Homo sapiens PER1, Period circadian protein homolog 1

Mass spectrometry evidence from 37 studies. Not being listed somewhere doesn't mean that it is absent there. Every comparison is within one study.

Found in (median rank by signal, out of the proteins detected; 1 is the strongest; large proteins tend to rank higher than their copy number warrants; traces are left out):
- 2-cell embryo  #2100 of 6100 (1 study)
- germinal vesicle oocytes  #2600 of 6000 (1 study)
- cultured breast cell line  #3000 of 6900 (1 study)
- cancer cell lines  #3200 of 7300 (1 study)
- blastocyst  #3600 of 5800 (1 study)
- D283 Med cells  #5000 of 9600 (1 study)
- SUM159PT cells  #4600 of 7200 (1 study)
- THP-1 macrophages  #4600 of 7100 (1 study)
- HCT116 cells  #5700 of 11000 (1 study)
- trophectoderm-like cells  #5100 of 8600 (1 study)
- mesenchymal stem cells  #4600 of 6800 (1 study)
- MDA-MB-231 cells  #5500 of 9400 (1 study)
- MDA-MB-468 cells  #7200 of 11000 (1 study)

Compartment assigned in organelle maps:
- nucleosol  HCC827 cells, MCF7 cells, NCI-H322 cells
- cytosol  NCI-H2009 cells, HEK293 cells

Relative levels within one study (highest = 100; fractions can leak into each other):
- SK-MEL-1 cells 100, SH-4 cells 93, SK-MEL-3 cells 91, G-361 cells 84, down to RPMI-7951 cells 42

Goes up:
- primary B cells isolated from human peripheral blood and cultured | EBV infection (2 days) vs uninfected | 1.6× (n=3)
- human HEK293T cells | MLN4924 (2 µM, 24 h) vs DMSO | 2.7× (n=3)
- human HEK293T cells | MLN4924 vs DMSO in complete medium | 2.7× (n=4)
- human HEK293T cells | MLN4924 vs DMSO in cysteine-free medium | 2.2× (n=4)
- human HFFF-TERT fibroblasts | MG132 (from 2 h after infection) vs no MG132, in vaccinia virus infection at 12 h | 1.9× (n=3)
- human iPSC-derived macrophages (KOLF2 line) differentiated in culture | LPS (24 h) vs unstimulated | 1.9× (n=3)
- human LX2 hepatic stellate cells | 25% cell-free amniotic fluid vs serum-free medium alone | 3.7× (n=3)
- human LX2 hepatic stellate cells | 25% cell-free amniotic fluid vs none, both with TGFb | 1.9× (n=3)
- human MCF7 breast cancer cells | tamoxifen-resistant (TAMR) vs parental, both serum-starved and unstimulated | 3.2× (n=3)
- human PaTu-8988T pancreatic cancer cells | 5 uM brequinar (24 h) vs DMSO | 1.7× (n=3)

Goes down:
- embryoid bodies differentiated from human H9 embryonic stem cells vs human H9 embryonic stem cells | embryoid body differentiation vs undifferentiated stem cells | 1.3× (n=3)
- H9 human embryonic stem cells differentiating into induced neurons by NGN2 induction | day 2 vs day 0 of neuronal differentiation | 1.5× (n=2)
- H9 human embryonic stem cells differentiating into induced neurons by NGN2 induction | day 4 vs day 0 of neuronal differentiation | 1.9× (n=2)
- H9 human embryonic stem cells differentiating into induced neurons by NGN2 induction | day 6 vs day 0 of neuronal differentiation | 2.1× (n=2)
- H9 human embryonic stem cells differentiating into induced neurons by NGN2 induction | day 12 vs day 0 of neuronal differentiation | 1.6× (n=2)
- human KOLF2.1J iPSCs differentiated into neurons in culture | day 3 of neuronal differentiation vs undifferentiated iPSCs | 1.5× (n=5)
- human KOLF2.1J iPSCs differentiated into neurons in culture | day 7 of neuronal differentiation vs undifferentiated iPSCs | 1.8× (n=5)
- human KOLF2.1J iPSCs differentiated into neurons in culture | day 10 of neuronal differentiation vs undifferentiated iPSCs | 1.6× (n=5)
- human KOLF2.1J iPSCs differentiated into neurons in culture | day 14 of neuronal differentiation vs undifferentiated iPSCs | 2.8× (n=5)
- human KOLF2.1J iPSCs differentiated into neurons in culture | day 21 of neuronal differentiation vs undifferentiated iPSCs | 2.6× (n=5)
- in vitro differentiated human SGBS adipocytes | 10 µM TBBPS vs DMSO (4 days) | 2× (n=4)
- human SH-SY5Y neuroblastoma cells | differentiation for 10 days vs undifferentiated, wild type | 2.3× (n=3)
- PMA-differentiated human THP-1 macrophages | MVA infection (12 h) vs mock-infected (12 h) | 1.5× (n=2)
- PMA-differentiated human THP-1 macrophages | MVA infection with cytosine arabinoside (12 h) vs mock-infected (12 h) | 1.7× (n=2)
- PMA-differentiated human THP-1 macrophages | heat-inactivated MVA (12 h) vs mock-infected (12 h) | 1.3× (n=2)

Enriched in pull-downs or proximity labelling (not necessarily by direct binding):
- RIME pull-downs from human 42D enzalutamide-resistant prostate cancer cells | ARNTL pull-down vs IgG, enzalutamide-resistant 42D cells | quantified only in ARNTL 42D (n=4)
- anti-HA immunoprecipitates from human HEK293 cells stably expressing GFP or HA-tagged mouse iRhom2 | wild-type iRhom2-3xHA pull-down vs GFP control | 2.2× (n=3)
- Strep-Tactin pull-downs from human HEK293T cell lysate | H1.2 pull-down vs empty beads | quantified only in H1.2 (n=3)
- Strep-tag pull-downs from human HEK293T cell lysate with recombinant H1.2 bait vs Strep-tag pull-downs from human HEK293T cell lysate with no bait protein | H1.2 pull-down vs beads only | 14× (n=3)
- anti-AAK1 immunoprecipitates from human hTERT RPE1 cells | anti-AAK1 IP from wild-type vs AAK1 knockout cells | quantified only in wild-type IP (n=4)
- RIME pull-downs from human LNCaP prostate cancer cells | ARNTL pull-down vs IgG, cells in FBS | quantified only in ARNTL FBS (n=4)
- RIME pull-downs from human LNCaP prostate cancer cells | ARNTL pull-down vs IgG, cells treated with enzalutamide for 48 h | quantified only in ARNTL enzalutamide (n=4)

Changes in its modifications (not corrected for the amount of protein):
- S1174 phosphorylation (O15534): differentiated human SGBS adipocytes at day 12 vs human SGBS preadipocytes | differentiated adipocytes (solvent) vs preadipocytes | quantified only in solvent (n=4)
- S704 phosphorylation (O15534): human HCT116 cells | Salmonella infection (30 min) vs uninfected | 1.7× lower (n=3)
- S704 phosphorylation (O15534): human RPE1 epithelial cells | DYRK1B-SFB overexpression (doxycycline, 36 h) vs DYRK1B control line | 3.3× higher (n=2)
- S704 phosphorylation (O15534): human RPE-1 retinal pigment epithelial cells | DYRK1A(WT)-SFB overexpression vs parental | 2.3× higher (n=4)
- S704 phosphorylation (O15534): human RPE-1 retinal pigment epithelial cells | kinase-dead DYRK1A(K188R)-SFB vs wild-type DYRK1A-SFB overexpression | 2.3× lower (n=4)
- S811 phosphorylation (O15534): human HCT116 cells | Salmonella infection (30 min) vs uninfected | 2.3× lower (n=3)
- S811 phosphorylation (O15534): human HCT116 cells | Salmonella infection for 2 h vs 30 min | 2.6× higher (n=3)
- S815 phosphorylation (O15534): human Jurkat T cells | activation for 15 min vs unstimulated | 2.8× higher (n=3)
- S815 phosphorylation (O15534): human Jurkat T cells | activation for 6 h vs unstimulated | 4.4× higher (n=3)
- S815 phosphorylation (O15534): human Jurkat T cells | activation for 18 h vs unstimulated | 4.3× higher (n=3)
- S815 phosphorylation (O15534): human RPE-1 retinal pigment epithelial cells | DYRK1A(WT)-SFB overexpression vs parental | 1.5× higher (n=4)
- S815 phosphorylation (O15534): human RPE-1 retinal pigment epithelial cells | kinase-dead DYRK1A(K188R)-SFB vs wild-type DYRK1A-SFB overexpression | 1.7× lower (n=4)